Title: UDP-glucose 4-epimerase (Gale) in Mus musculus

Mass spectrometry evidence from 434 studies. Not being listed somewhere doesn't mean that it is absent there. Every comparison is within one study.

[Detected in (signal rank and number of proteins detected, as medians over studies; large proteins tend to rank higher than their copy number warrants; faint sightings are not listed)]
- distal colon  #190 of 6000 (1 study)
- proximal colon  #200 of 5900 (1 study)
- large intestine  #270 of 7300 (1 study)
- sublingual gland  #320 of 3900 (1 study)
- Paneth cells  #390 of 4600 (1 study)
- Paneth cells (Mus musculus with Salmonella enterica)  #410 of 4600 (1 study)
- ileum  #500 of 6100 (1 study)
- cecum  #440 of 4200 (1 study)
- colon  #420 of 3300 (12 studies, middle half 400 to 610)
- colon (Mus musculus with Citrobacter rodentium)  #530 of 4700 (1 study)
- colon secretory progenitor cells  #320 of 1100 (1 study)
- gonadal adipose tissue  #800 of 6400 (1 study)
- stomach  #910 of 7700 (3 studies, 830 to 1300)
- colon enterocytes  #400 of 1500 (1 study)
- submandibular gland  #650 of 3900 (1 study)
- pancreas  #900 of 7000 (3 studies, 470 to 1500)
- intestinal epithelial cells  #990 of 7300 (1 study)
- jejunum  #800 of 4500 (4 studies, 560 to 2600)
- intestinal organoids  #810 of 4600 (3 studies, 560 to 950)
- intestine  #940 of 6000 (4 studies, 800 to 2200)
- small intestine  #980 of 6000 (2 studies, 720 to 1200)
- colon absorptive progenitor cells  #530 of 1600 (1 study)
- intestinal crypts  #850 of 4100 (1 study)
- colonic mucus  #550 of 1500 (1 study)
- pancreatic islets  #1100 of 5700 (6 studies, 690 to 1800)
- colon crypt stem cells  #590 of 1600 (1 study)
- cecal contents (microbial community with Mus musculus)  #630 of 1800 (1 study)
- pancreatic beta cells  #780 of 2700 (2 studies, 450 to 1100)
- subcutaneous adipose tissue  #1200 of 6200 (2 studies, 1000 to 1400)
- granulosa cells  #880 of 3200 (1 study)
- colon epithelial cells  #1100 of 4700 (5 studies, 620 to 3000)
- iKras PDAC cells  #1200 of 5100 (1 study)
- visceral adipose tissue  #1300 of 6300 (2 studies, 1200 to 1500)
- colon epithelium (Mus musculus with Citrobacter rodentium)  #1400 of 6300 (1 study)
- C2C12 cells  #1400 of 6100 (2 studies, 1200 to 1500)
- MIN6 cells  #1400 of 5600 (2 studies, 510 to 2300)
- colon tuft cells  #560 of 830 (1 study)
- sperm  #1300 of 4600 (2 studies, 1200 to 1400)
- subcutaneous white adipose tissue  #1500 of 6100 (3 studies, 750 to 2000)
- hepatocytes  #1400 of 5400 (4 studies, 760 to 3200)
- pancreatic cancer organoids  #1400 of 5100 (1 study)
- γδT17 cells  #1600 of 6100 (1 study)
- brown adipose tissue  #1400 of 4700 (8 studies, middle half 1100 to 1600)
- C2C12 myoblasts  #860 of 1700 (1 study)
- late 2-cell embryo  #1500 of 5200 (2 studies, 1300 to 1700)
- small intestine epithelium  #1400 of 4200 (2 studies, 1300 to 1400)
- calvarial osteoblasts  #1500 of 4800 (1 study)
- epididymal white adipose tissue  #1500 of 4800 (5 studies, 770 to 1800)
- adipose tissue  #1700 of 6500 (1 study)
- MII oocytes  #1500 of 5200 (3 studies, 1500 to 1900)
- liver  #1500 of 4800 (85 studies, middle half 1100 to 1800)
- lens fiber cells  #1100 of 2300 (1 study)
- T cells  #1800 of 6100 (3 studies, 1800 to 2800)
- late 1-cell embryo  #1700 of 5200 (2 studies, 1600 to 1900)
- reticulocytes  #1200 of 2700 (1 study)
- activated T cells  #1200 of 2300 (1 study)
- morula  #1600 of 4300 (2 studies, 1300 to 1900)
- CGR8 cells  #1900 of 6000 (1 study)
- prostate  #1400 of 3100 (2 studies, 1300 to 1500)
- 8-cell embryo  #1600 of 3900 (2 studies, 1500 to 1600)
- 4-cell embryo  #1500 of 3600 (2 studies, 1400 to 1700)
- oocytes and preimplantation embryos  #1300 of 2600 (1 study)
- mammary tumor cells  #1400 of 2800 (2 studies, 1100 to 1700)
- B16-F10 cells  #2300 of 7400 (1 study)
- lung adenocarcinoma cells  #2000 of 5500 (1 study)
- paw skin  #2200 of 6900 (2 studies, 1900 to 2500)
- full-grown oocytes  #1600 of 3400 (1 study)
- cytotoxic T cells  #2200 of 6600 (5 studies, 2100 to 2600)
- primary hepatocytes  #1900 of 4900 (2 studies, 840 to 3000)
- alveolar macrophages  #1700 of 4000 (1 study)
- lung tumor  #2000 of 5000 (2 studies, 1600 to 2300)
- pancreatic cancer cells  #2300 of 7100 (1 study)
- saliva  #1500 of 2700 (1 study)
- oocytes  #1700 of 3700 (3 studies, 1300 to 2400)
- embryo  #2100 of 5400 (2 studies, 1600 to 2600)
- neural retina  #2300 of 6200 (2 studies, 1900 to 2700)
- cancer-associated fibroblasts  #2200 of 5500 (1 study)
- peripheral nerve  #1600 of 2900 (1 study)
- 1-cell embryo  #1500 of 2500 (1 study)
- 2-cell embryo  #1400 of 2200 (1 study)
- Th2 cells  #2500 of 7200 (2 studies, 2100 to 2900)
- retina  #2000 of 4600 (8 studies, middle half 1700 to 2400)
- muscle  #1800 of 3500 (1 study)
- posterior presomitic mesoderm  #2600 of 7400 (1 study)
- midbrain  #2200 of 5100 (1 study)
- LM3 cells  #2300 of 5800 (1 study)
- alveolar type 2 cells  #1900 of 3700 (1 study)
- synovial fluid cells  #1700 of 3100 (1 study)
- Hepa 1-6 cells  #2400 of 6100 (2 studies, 2000 to 2800)
- Th17 cells  #1700 of 3100 (1 study)
- anterior presomitic mesoderm  #2700 of 7500 (1 study)
- lens  #1800 of 3200 (1 study)
- sciatic nerve  #2600 of 6400 (5 studies, 1700 to 3300)
- NCU10K cells  #1900 of 3600 (1 study)
- gonadal white adipocytes  #2800 of 7600 (1 study)
- Neuro-2a cells  #2800 of 7200 (2 studies, 1600 to 3900)
- bone marrow-derived macrophages  #2600 of 6300 (6 studies, 1900 to 2900)
- lymph node T cells  #2700 of 7000 (1 study)
- small cell lung cancer cells  #2500 of 5700 (1 study)
- spermatocytes  #2800 of 7000 (1 study)
- thymus  #2900 of 7900 (2 studies, 2800 to 3100)
- spermatogonia  #2600 of 5900 (2 studies, 2000 to 3100)
- head  #2500 of 5800 (1 study)
- somites  #2900 of 7500 (1 study)
- NSC-34 cells  #2700 of 6300 (1 study)
- lung neutrophils  #2200 of 4200 (1 study)
- cortex  #2800 of 6700 (1 study)
- gastric epithelial cells  #2300 of 4400 (1 study)
- kidney tubules  #2800 of 6600 (1 study)
- CD8+ T cells  #2900 of 6800 (10 studies, middle half 2600 to 3700)
- RAW264.7 cells (Mus musculus with Streptococcus suis)  #1900 of 2800 (1 study)
- NIH-3T3 cells  #2800 of 5800 (4 studies, 2000 to 4400)
- bone marrow inflammatory monocytes  #2900 of 6700 (1 study)
- testis  #2900 of 6600 (6 studies, 2100 to 4100)
- embryonic stem cells  #2700 of 5700 (15 studies, middle half 2400 to 3200)
- activated CD4+ T cells  #2500 of 4800 (1 study)
- MH22a cells  #2900 of 6300 (1 study)
- N9 microglia  #2900 of 6300 (1 study)
- CD4+ T cells  #3100 of 7100 (6 studies, 1600 to 3600)
- IMG microglial cells  #3300 of 7700 (2 studies, 3100 to 3500)
- blastocyst  #2700 of 5200 (2 studies, 2600 to 2800)
- bone marrow  #3300 of 7600 (2 studies, 2500 to 4000)
- bEnd.3 cells  #2700 of 5300 (2 studies, 2500 to 2900)
- spinal cord neural stem cells  #2800 of 5400 (1 study)
- spleen  #3100 of 6600 (9 studies, middle half 1900 to 4000)
- macrophages  #2900 of 5500 (2 studies, 2200 to 3600)
- tenocytes  #3100 of 6200 (1 study)
- podocytes  #3400 of 7400 (1 study)
- forepaw  #2300 of 3500 (1 study)
- spinal cord stem cell cultures  #3500 of 7700 (1 study)
- dorsal root ganglion  #3700 of 8800 (2 studies, 3300 to 4100)
- naive CD4+ T cells  #2700 of 4500 (1 study)
- cultured microglia  #3400 of 7000 (1 study)
- embryonic fibroblasts  #3300 of 6500 (17 studies, middle half 2100 to 3700)
- lung  #3200 of 6300 (13 studies, middle half 2200 to 3700)
- liver sinusoidal endothelial cells  #3300 of 6500 (1 study)
- E0771 cells  #3200 of 6000 (1 study)
- activated B cells  #3600 of 7800 (2 studies, 3400 to 3900)
- cortical neurons (Mus musculus with West Nile virus)  #2900 of 4800 (1 study)
- hippocampus  #3200 of 6000 (13 studies, middle half 2800 to 3900)
- nucleus accumbens  #3000 of 5400 (1 study)
- B16 cells  #3100 of 5600 (1 study)
- BV-2 cells  #3500 of 7100 (2 studies, 2800 to 4200)
- bone marrow neutrophils  #2700 of 4100 (2 studies, 2500 to 2800)
- pericytes  #3000 of 5000 (1 study)
- preosteoclasts  #3200 of 5600 (1 study)
- skin fibroblasts  #3100 of 5400 (1 study)
- activated splenocytes  #3000 of 5000 (1 study)
- cultured hippocampal neurons  #2800 of 4400 (1 study)
- striatum  #3100 of 5100 (3 studies, 2300 to 4000)
- peritoneal macrophages  #3500 of 6800 (1 study)
- cortical astrocytes  #3500 of 6500 (1 study)
- C2C12 myotubes  #3200 of 5300 (2 studies, 2500 to 3900)
- kidney  #3600 of 6600 (12 studies, middle half 2500 to 4000)
- ovary  #3600 of 6900 (2 studies, 3200 to 4100)
- round spermatids  #3500 of 6100 (2 studies)
- hepatoma cells  #4100 of 8600 (1 study)
- pancreatic epithelial cells  #3300 of 5400 (1 study)
- brain  #3600 of 6600 (21 studies, middle half 2900 to 3800)
- prefrontal cortex  #3200 of 5100 (3 studies, 2600 to 3400)
- Ba/F3 cells  #3400 of 5700 (1 study)
- neuroblastoma tumor  #4200 of 8200 (2 studies, 2900 to 5400)
- ML-1 cells  #3800 of 7000 (1 study)
- gastruloids  #3300 of 5000 (1 study)
- thalamus  #4300 of 8800 (1 study)
- RAW264.7 cells  #3400 of 5300 (3 studies, 2900 to 3500)
- B cells  #3800 of 6800 (2 studies, 3400 to 4200)
- immortalized bone marrow-derived macrophages  #3300 of 5100 (3 studies, 2500 to 4400)
- cerebellum  #3900 of 6900 (3 studies, 3400 to 4400)
- primary neurons  #4500 of 9200 (1 study)
- LLC cells  #3500 of 5500 (1 study)
- spleen B cells  #3700 of 5900 (2 studies, 3200 to 4100)
- glomeruli  #4700 of 9700 (1 study)
- cerebral cortex  #4000 of 7000 (5 studies, 2400 to 4500)
- marginal zone B cells  #3400 of 4900 (1 study)
- muscle stem cells  #4000 of 6900 (1 study)
- splenic marginal zone B cells  #3400 of 4900 (1 study)
- hippocampal neurons  #4300 of 8000 (1 study)
- AML cells  #3700 of 5600 (1 study)
- fibroblasts  #4400 of 7900 (1 study)
- pluripotent stem cells  #4100 of 7000 (1 study)
- hypothalamus  #3900 of 6200 (4 studies, 610 to 4100)
- embryo head  #4300 of 7400 (1 study)
- lung fibroblasts  #4300 of 7100 (1 study)
- brain endothelial cells  #4500 of 7200 (1 study)
- spinal cord macrophages  #4900 of 8400 (1 study)
- mini-oocytes  #4200 of 6000 (1 study)
- mast cells  #4400 of 6600 (1 study)
- astrocytes  #4500 of 6800 (2 studies, 4200 to 4900)
- cortical neurons  #5200 of 8600 (1 study)
- forebrain  #5000 of 7600 (1 study)
- thoracic aorta  #5300 of 7900 (1 study)
- blood progenitor cells  #5600 of 8300 (1 study)
- kidney glomerulus  #6100 of 8800 (1 study)

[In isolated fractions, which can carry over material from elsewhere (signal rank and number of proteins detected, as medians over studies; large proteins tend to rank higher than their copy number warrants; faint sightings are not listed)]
- MIN6 cells, culture medium  #160 of 1100 (1 study)
- neocortex, polysomes  #500 of 2000 (1 study)
- neocortex, 80S ribosomes  #630 of 2200 (1 study)
- liver, post-nuclear supernatant  #840 of 3800 (1 study)
- bone marrow, cytoplasm  #1300 of 8000 (1 study)
- small intestinal epithelial cells, cytosol  #1100 of 4900 (1 study)
- liver, extracellular matrix  #840 of 2800 (1 study)
- mesothelial cells, cytosol  #1100 of 4200 (1 study)
- liver, nuclear extract  #1500 of 6500 (1 study)
- C2C12 cells, cytoplasm  #1700 of 6900 (1 study)
- liver, cytoplasm  #1700 of 6600 (1 study)

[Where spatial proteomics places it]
- cytosol  liver, E14TG2a cells
- cytoplasm  liver

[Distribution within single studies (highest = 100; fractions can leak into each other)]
- liver 100, brain 24, kidney 20
- 8-cell embryo 100, 4-cell embryo 85, late 2-cell embryo 83, morula 78, down to blastocyst 50
- BV-2 cells 100, cultured microglia 58, microglia 9
- liver 100, kidney 56, brain 54
- large intestine 100, subcutaneous white adipose tissue 38, gonadal adipose tissue 35, stomach 31, down to heart 2
- fractions of neural stem cells: cytosol 100, whole 47
- fractions of 4T1 cells: large extracellular vesicles 100, small extracellular vesicles 76, 2800 g pellet 38, blebbisomes 38, down to motile vesicles 19

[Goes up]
- trametinib plus nintedanib (3 days) vs untreated, in secreted proteins in concentrated culture supernatant of mouse 9091 pancreatic cancer cells: 2.3x (n=3)
- trametinib plus nintedanib (7 days) vs untreated, in secreted proteins in concentrated culture supernatant of mouse 9091 pancreatic cancer cells: 2x (n=3)
- TLR9 ligand added vs none, in wild-type B cells stimulated with anti-IgM and anti-CD40, in splenic CD23+ B cells from mice, purified and stimulated in vitro: 1.8x (n=4)
- TLR9 ligand added vs none, in Rock1 knockout B cells stimulated with anti-IgM and anti-CD40, in splenic CD23+ B cells from mice, purified and stimulated in vitro: 1.8x (n=4)
- 24 h starvation vs untreated, in cultured Kras-driven mouse cancer cells (PMXS vector control line): 1.5x (n=3)
- actinomycin D (4 h) vs DMSO in unstimulated cells, in in vitro-differentiated OT-I effector cytotoxic T lymphocytes from mouse splenocytes: 2.2x (n=4)
- Clpp knockout vs control, both with non-targeting siRNA, in immortalized mouse embryonic fibroblasts: 1.7x (n=3)
- Clpp knockout plus Lonp1 knockdown vs control, in immortalized mouse embryonic fibroblasts: 1.7x (n=3)
- differentiated enterocyte-like state (Wnt inhibition with IWP-2) vs crypt-like state (Wnt stimulation with CHIR99021), in mini-gut organoids grown from mouse Lgr5+ intestinal stem cells in Matrigel: 1.7x (n=3)
- differentiated (Wnt inhibition, IWP-2) vs crypt-like (Wnt stimulation, CHIR99021), in mini-gut organoids grown in Matrigel from mouse Lgr5+ intestinal stem cells: 1.7x (n=3)
- ischemia-reperfusion injury vs sham, both on control diet, in kidney of male mice: 1.6x (n=3)
- SEKI melanoma xenograft cachexia vs tumour-free controls, females, in liver of BALB/c nude mice: 1.3x (n=2)
- hepatocyte Tsc1 knockout with RagA GTP vs wild type, in livers of adult female mice after 24 h fasting: 1.3x (n=4)
- lanifibranor (30 mg/kg, 21 days) vs vehicle, in liver of female Lal-/- (lysosomal acid lipase-deficient) mice: 2.3x (n=4)
- hepatocyte-specific Atg7 knockout vs control, in cytoplasmic fraction of livers from 3-month-old C57BL/6 mice: 2.1x
- hepatocyte Atg7 knockout with p62 S351A vs control, in cytoplasmic fraction of livers from 3-month-old C57BL/6 mice: 2.4x
- Ndufs4 knockout vs non-targeting control, in allograft tumors of mouse melanoma cells grown in C57BL/6 mice: 1.3x (n=4)
- Pkp2 conditional knockout vs control, in right ventricle of mice: 2.2x (n=5)

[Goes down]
- Lactobacillus reuteri lysate vs untreated, day 8 of differentiation, in 3T3-L1 adipocytes differentiated in culture: 2x (n=4)
- anti-CD40 (40 h) vs naive, in B cells purified from lymph nodes of adult C57BL/6 mice: 1.6x (n=3)
- anti-IgM (40 h) vs naive, in B cells purified from lymph nodes of adult C57BL/6 mice: 1.5x (n=3)
- blastocyst vs full-grown oocyte, in blastocysts from C57BL/6J female x PWK/PhJ male mice, cultured in vitro from 8-cell embryos vs full-grown oocytes of C57BL/6J female mice: 5.5x (n=2)
- germline Ucp1 knockout vs wild type, in brown adipose tissue of adult mice: 1.5x (n=8)
- high-fat diet vs normal chow diet, in interscapular brown adipose tissue of mice: 1.8x (n=4)
- DSS colitis day 10 vs healthy, in decellularized extracellular matrix of colon from mice: 2.8x (n=5)
- wild-type C. rodentium-attached cells (6 dpi) vs uninfected, in EpCAM+ colonic epithelial cells sorted from distal colon of C57BL/6 mice: 1.8x (n=3)
- CRM12 C. rodentium-attached cells (6 dpi) vs uninfected, in EpCAM+ colonic epithelial cells sorted from distal colon of C57BL/6 mice: 2.5x (n=3)
- Usp30 knockout vs wild type, both restimulated with anti-CD3 for 4.5 h plus cycloheximide, in in vitro activated cytotoxic T lymphocytes from mouse, maintained in IL-2: 1.6x (n=4)
- CYLD-deficient vs wild-type, day 4 of reprogramming, in mouse embryonic fibroblasts and early iPSC colonies during reprogramming with Yamanaka factors: 2x (n=3)
- epiblast-like cells (48 h differentiation) vs naive embryonic stem cells, both wild type, in epiblast-like cells differentiated for 48 h from mouse J1 embryonic stem cells vs naive mouse J1 embryonic stem cells cultured in 2i/LIF: 2.7x (n=3)
- 8 weeks high-fat diet vs 8 weeks regular chow, in epididymal visceral white adipose tissue of mice: 3.8x (n=5)
- 4 weeks high-fat diet then 4 weeks chow vs 8 weeks regular chow, in epididymal visceral white adipose tissue of mice: 2.9x (n=5)
- LPS (6 h) vs untreated, in immortalized mouse macrophages (wild type): 3.1x (n=3)
- arachidonic acid-rich ARASCO oil diet vs standard HFFC diet, in Faah S268D knock-in mice, in liver of adult mice fed a high-fat, high-fructose, high-cholesterol (HFFC) diet: 1.8x (n=7)
- long-acting glucagon analogue vs vehicle, chow diet, in liver of mice: 2.8x (n=4)
- long-acting glucagon analogue vs vehicle, wild type on high-fat diet, in liver of mice: 3x (n=4)
- tirapazamine-resistant subline (kept in 5 µM tirapazamine) vs parental line, in mouse MH22a hepatoma cells: 1.4x (n=3)
- Ube2h conditional knockout (Vav1-Cre) vs wild type, in sorted blood reticulocytes of mice: 1.4x (n=3)
- Maea conditional knockout (Vav1-Cre) vs wild type, in sorted blood reticulocytes of mice: 1.6x (n=2)

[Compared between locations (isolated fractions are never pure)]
- MoVes vs small EVs, in extracellular vesicles from mouse 4T1 breast cancer cells: 3.5x lower (n=3)
- MoVes vs large EVs, in extracellular vesicles from mouse 4T1 breast cancer cells: 6x lower (n=3)
- secretory progenitors and deep crypt secretory cells vs stem cells, in Mus musculus: 2.3x higher (n=3)
- kidney vs liver, ZT4, in Mus musculus nuclear extract: 5.8x lower (n=3)
- kidney vs liver, ZT7, in Mus musculus nuclear extract: 7.3x lower (n=3)
- kidney vs liver, ZT10, in Mus musculus nuclear extract: 3.4x lower (n=3)
- liver vs brain, in Mus musculus: 4.1x higher (n=2)
- liver vs brain, in Mus musculus: 1.8x higher (n=2)
- lung vs liver, in Mus musculus membranes: 2.6x lower (n=3)
- lung vs liver, ZT7, in Mus musculus nuclear extract: 3x lower (n=3)
- lung vs liver, ZT10, in Mus musculus nuclear extract: 7.8x lower (n=3)
- pDC vs cDC1, in Mus musculus: 1.7x higher (n=4)
- pDC vs cDC2, in Mus musculus: 1.9x higher (n=4)